Xenopus tropicalis aldh2, Aldehyde dehydrogenase 2 family (Mitochondrial) [Q28EU7]

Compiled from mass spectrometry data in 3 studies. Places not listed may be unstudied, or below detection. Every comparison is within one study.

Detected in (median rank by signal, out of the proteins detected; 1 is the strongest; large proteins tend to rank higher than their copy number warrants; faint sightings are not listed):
* embryo — rank 32 of 1900 (1 study)
* back skin — rank 55 of 2100 (1 study)
* toe tip — rank 66 of 2300 (1 study)
* toe tip with claw — rank 77 of 2100 (1 study)

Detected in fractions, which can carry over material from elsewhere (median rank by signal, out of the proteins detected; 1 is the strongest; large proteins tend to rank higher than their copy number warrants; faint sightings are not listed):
* skin, stratum corneum — rank 93 of 1200 (1 study)